Homo sapiens Ras-related protein Rab-33A (RAB33A)

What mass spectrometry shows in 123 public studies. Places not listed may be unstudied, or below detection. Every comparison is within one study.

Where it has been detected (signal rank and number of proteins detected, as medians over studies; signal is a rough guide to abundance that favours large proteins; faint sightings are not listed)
iPSC-derived dopaminergic neurons	rank 940 of 8800 (1 study)
iPSC-derived midbrain dopaminergic neurons	rank 1500 of 6800 (2 studies, 830 to 2100)
glioblastoma cells	rank 1500 of 6900 (2 studies, 780 to 2200)
blood platelets	rank 1100 of 3200 (3 studies, 1100 to 1300)
cerebral organoids	rank 2000 of 7500 (3 studies, 2000 to 2100)
KCNR cells	rank 2200 of 8700 (1 study)
iPSC-derived neurons	rank 2000 of 6900 (3 studies, 1300 to 2800)
temporal cortex	rank 1800 of 4800 (2 studies, 1600 to 2000)
CD8+ CAR-T cells	rank 2100 of 6400 (1 study)
blastocyst	rank 2000 of 5800 (1 study)
white matter	rank 2200 of 6900 (1 study)
BE(2)-C cells	rank 2300 of 7400 (1 study)
prefrontal cortex	rank 2500 of 8500 (1 study)
iPSC-derived cortical neurons	rank 2000 of 5500 (2 studies, 1800 to 2300)
MAST109 cells	rank 2600 of 8700 (1 study)
Mast97 cells	rank 2700 of 8700 (1 study)
blood neutrophils	rank 1900 of 4200 (6 studies, 920 to 3000)
cerebellum	rank 1900 of 3700 (1 study)
CD4+ T cells	rank 2800 of 7700 (2 studies, 2500 to 3000)
CD4+ CAR-T cells	rank 2300 of 5100 (1 study)
cerebral cortex	rank 2400 of 5600 (3 studies, 2200 to 3600)
platelets	rank 2000 of 3500 (4 studies, 1500 to 2700)
COR-L24 cells	rank 3200 of 8500 (1 study)
Kasumi-1 cells	rank 2300 of 4500 (1 study)
cortical organoids	rank 2400 of 4900 (3 studies, 2400 to 2800)
substantia nigra	rank 2500 of 5000 (2 studies, 2400 to 2600)
frontal cortex	rank 2700 of 5500 (2 studies, 1400 to 3900)
T cells	rank 2600 of 5100 (3 studies, 2200 to 2900)
breast	rank 2800 of 5900 (1 study)
A673 cells	rank 3000 of 6300 (1 study)
SK-N-BE(2) cells	rank 3000 of 6600 (2 studies, 2800 to 3300)
iPSC-derived neuronal cells	rank 3300 of 7600 (1 study)
perirhinal cortex	rank 2700 of 4900 (1 study)
MV4-11 cells	rank 3200 of 7000 (4 studies, 1500 to 4300)
neutrophils	rank 2200 of 3200 (1 study)
OMM2.3 cells	rank 2200 of 3300 (1 study)
Jurkat cells	rank 3400 of 7500 (6 studies, 2100 to 5000)
U937 cells	rank 3300 of 6400 (3 studies, 2000 to 3500)
SK-N-BE(2) cells (Homo sapiens with Human alphaherpesvirus 3)	rank 3100 of 5600 (1 study)
induced neurons	rank 3500 of 6900 (4 studies, 2100 to 4300)
iPSC-derived neural cells	rank 3900 of 8300 (1 study)
hippocampal graft (Homo sapiens with Mus musculus)	rank 3800 of 7600 (1 study)
granulosa cells	rank 3300 of 5700 (1 study)
HMy2.C1R cells	rank 3900 of 7700 (1 study)
peripheral blood mononuclear cells	rank 3500 of 6500 (2 studies, 3300 to 3800)
CA1 region of hippocampus	rank 3200 of 5300 (1 study)
MEL202 R625G-DEG cells	rank 3900 of 7900 (1 study)
HL-60 cells	rank 3300 of 5600 (2 studies, 2800 to 3900)
TEX cells	rank 3700 of 6800 (1 study)
U1 cells (Homo sapiens with Human immunodeficiency virus 1)	rank 3600 of 6400 (1 study)
occipital artery	rank 2900 of 4200 (1 study)
hippocampus	rank 3300 of 5300 (1 study)
entorhinal cortex	rank 3200 of 4800 (1 study)
midbrain organoids	rank 3600 of 6300 (1 study)
THP-1 cells	rank 3600 of 6200 (3 studies, 3100 to 4000)
lymphoma cell lines	rank 4400 of 9100 (1 study)
JJN-3 cells	rank 4200 of 8400 (1 study)
SH-SY5Y cells	rank 4100 of 7500 (9 studies, middle half 3900 to 5000)
BT-549 cells	rank 4100 of 7500 (1 study)
2-cell embryo	rank 3800 of 6100 (1 study)
MEG-01 cells	rank 4200 of 7300 (2 studies, 4000 to 4300)
MOLT-4 cells	rank 3900 of 6100 (1 study)
retinal pigment epithelium	rank 4300 of 7100 (1 study)
SET-2 cells	rank 3900 of 5900 (1 study)
embryonic stem cells	rank 5200 of 9300 (2 studies, 4900 to 5500)
induced pluripotent stem cells	rank 4800 of 7800 (1 study)
embryoid bodies	rank 5400 of 9000 (1 study)
fibroblasts (Homo sapiens with Human betaherpesvirus 5)	rank 4800 of 6900 (1 study)
RC-K8 cells	rank 5100 of 7800 (1 study)
mobilized peripheral blood CD34+ cells	rank 5400 of 8300 (1 study)
foreskin fibroblasts	rank 5600 of 9000 (1 study)
OCI-Ly1 cells	rank 5500 of 7900 (1 study)

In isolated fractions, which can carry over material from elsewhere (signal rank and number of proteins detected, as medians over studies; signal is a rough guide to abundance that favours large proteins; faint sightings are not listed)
NGP cells, plasma membrane	rank 860 of 5500 (1 study)
NB-EBC1 cells, plasma membrane	rank 1000 of 5000 (1 study)
NBL-S cells, plasma membrane	rank 1000 of 4800 (1 study)
Jurkat cells, extracellular vesicles	rank 1000 of 4600 (1 study)
SK-N-BE(2)-C cells, plasma membrane	rank 1200 of 4900 (1 study)
neuroblastoma xenograft, plasma membrane	rank 1200 of 4500 (1 study)

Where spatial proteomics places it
endoplasmic reticulum (UniProt gives cell membrane)	THP-1 cells

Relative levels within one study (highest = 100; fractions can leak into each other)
haematopoietic and lymphoid cancer cell lines 100, prostate cancer cell lines 74, bone cancer cell lines 62, liver cancer cell lines 57, down to soft tissue cancer cell lines 35
A3 cells 100, MOLT-13 cells 97, P12-ICHIKAWA cells 96, COG-LL-332h cells 93, down to NALM-6 cells 14
COR-L24 cells 100, TT cells 18, KYSE-270 cells 7, SU.86.86 cells 5
Jurkat cells 100
NOMO-1 cells 100, MOLM-16 cells 78, K562 cells 41

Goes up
3D culture vs 2D adherent culture, control shGFP cells — human A673 Ewing sarcoma cells — 1.4x (n=3)
EBV infection (4 days) vs uninfected — primary B cells isolated from human peripheral blood and cultured — 3.1x (n=3)
EBV infection (7 days) vs uninfected — primary B cells isolated from human peripheral blood and cultured — 2.9x (n=3)
EBV infection (14 days) vs uninfected — primary B cells isolated from human peripheral blood and cultured — 2.5x (n=3)
day 43 vs day 0 of differentiation — human cerebral organoids derived from stem cells — 1.7x (n=4)
day 70 vs day 0 of differentiation — human cerebral organoids derived from stem cells — 2x (n=4)
day 120 vs day 0 of differentiation — human cerebral organoids derived from stem cells — 1.8x (n=4)
cortical organoids (IDMA medium) vs undifferentiated iPSCs — 10-week cortical organoids differentiated from human induced pluripotent stem cells vs human induced pluripotent stem cells (UCLiOO017-A-1 line) — 23x (n=3)
cortical organoids (BrainPhys medium) vs undifferentiated iPSCs — 10-week cortical organoids differentiated from human induced pluripotent stem cells vs human induced pluripotent stem cells (UCLiOO017-A-1 line) — 22x (n=3)
14 days of differentiation (PBS) vs undifferentiated — human neural stem cells differentiated in culture for 14 days vs human neural stem cells in culture — 1.8x (n=3)
14 days on 2D polystyrene vs day 0 — CD34-positive hematopoietic stem cells from mobilized peripheral blood of healthy donors, expanded in vitro — 1.7x (n=4)
14 days on 3D PDMS scaffolds vs day 0 — CD34-positive hematopoietic stem cells from mobilized peripheral blood of healthy donors, expanded in vitro — 1.7x (n=4)
Ngn2-induced neurons (18 days) vs hiPSCs — human hiPSC-derived Ngn2-induced neurons vs human hiPSCs — 11x (n=2)
9 days of differentiation vs undifferentiated iPSCs — human iPSC-derived NGN2-induced glial-free excitatory neurons (igNeurons) differentiated from iPSCs — quantified only in Day 9 (n=3)
day 15 vs day 9 of differentiation — human iPSC-derived NGN2-induced glial-free excitatory neurons (igNeurons) differentiated from iPSCs — 2.3x (n=3)
day 40 neurons vs undifferentiated iPSCs — human iPSC-derived NGN2-induced glial-free excitatory neurons (igNeurons) differentiated from iPSCs — quantified only in Day 40 (n=3)
day 7 of neuronal induction vs undifferentiated iPSCs — human iPSC-derived cells carrying doxycycline-inducible NGN2, cultured feeder-free — 1.8x (n=3)
day 14 of neuronal induction vs undifferentiated iPSCs — human iPSC-derived cells carrying doxycycline-inducible NGN2, cultured feeder-free — 4.3x (n=3)
LPS (24 h) vs unstimulated — human iPSC-derived macrophages (KOLF2 line) differentiated in culture — 2.6x (n=3)
day 7 of neuronal differentiation vs undifferentiated iPSCs — human KOLF2.1J iPSCs differentiated into neurons in culture — 3.4x (n=5)
day 10 of neuronal differentiation vs undifferentiated iPSCs — human KOLF2.1J iPSCs differentiated into neurons in culture — 7.6x (n=5)
day 14 of neuronal differentiation vs undifferentiated iPSCs — human KOLF2.1J iPSCs differentiated into neurons in culture — 13x (n=5)
day 21 of neuronal differentiation vs undifferentiated iPSCs — human KOLF2.1J iPSCs differentiated into neurons in culture — 15x (n=5)
day 28 of neuronal differentiation vs undifferentiated iPSCs — human KOLF2.1J iPSCs differentiated into neurons in culture — 18x (n=5)
EZH2 inhibitor vs DMSO — human OCI-Ly8 diffuse large B cell lymphoma cells — 1.8x (n=4)
doxycycline-induced CDS2 knockout vs DMSO vehicle — human OMM2.5 uveal melanoma cells expressing Cas9 with a doxycycline-inducible CDS2 sgRNA — 1.8x (n=3)
10 µM TBBPA vs DMSO (8 days) — in vitro differentiated human SGBS adipocytes — 7.6x (n=4)
10 µM TCBPA vs DMSO (8 days) — in vitro differentiated human SGBS adipocytes — 2.3x (n=4)
retinoic acid in 10% FBS for 6 days vs undifferentiated — human SH-SY5Y neuroblastoma cells — 1.8x (n=3)
retinoic acid then retinoic acid plus TPA in 10% FBS for 6 days vs undifferentiated — human SH-SY5Y neuroblastoma cells — 1.6x (n=3)
retinoic acid in 3% FBS for 6 days vs undifferentiated — human SH-SY5Y neuroblastoma cells — 1.6x (n=3)
differentiation for 10 days vs undifferentiated, wild type — human SH-SY5Y neuroblastoma cells — 1.7x (n=3)
day 60 vs day 40 — intact dorsal forebrain-enriched telencephalic organoids grown from human H9 embryonic stem cells — 1.4x (n=3)
MVA infection (12 h) vs mock-infected (12 h) — PMA-differentiated human THP-1 macrophages — 1.6x (n=2)

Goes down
iPSC 201B7 vs parental dermal fibroblasts — human induced pluripotent stem cells 201B7 vs human dermal fibroblasts HDF1388 in culture — 2.2x (n=3)
CAF-induced MDSC vs immature dendritic cells — monocyte-derived myeloid cells from healthy human blood donors — quantified only in Immature DC (n=3)
prostratin vs untreated — human U1 promonocytic cells latently infected with HIV-1 — 1.4x (n=3)

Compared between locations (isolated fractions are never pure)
100,000 g pellet vs 10,000 g pellet — extracellular vesicles from conditioned medium of human Jurkat cells — 2.2x higher (n=3)

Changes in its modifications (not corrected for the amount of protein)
S101 phosphorylation (Q14088): CRP-XL (10 µg/ml, 5 min) vs resting — washed blood platelets from healthy adult volunteers — 7.2x higher (n=5)